**CPN2 Carboxypeptidase N subunit 2, Canis lupus**

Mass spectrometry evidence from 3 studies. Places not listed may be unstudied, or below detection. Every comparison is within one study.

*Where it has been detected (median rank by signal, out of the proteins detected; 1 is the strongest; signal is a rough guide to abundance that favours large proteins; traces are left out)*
- blood plasma; #83 of 220 (1 study)
- cerebrospinal fluid; #370 of 1000 (1 study)
- mammary tumor; #840 of 2000 (1 study)

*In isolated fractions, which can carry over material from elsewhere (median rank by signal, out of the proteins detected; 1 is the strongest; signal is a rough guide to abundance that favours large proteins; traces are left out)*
- cerebrospinal fluid, SEC fraction 5; #300 of 1200 (1 study)
- cerebrospinal fluid, depleted of abundant proteins; #290 of 1100 (1 study)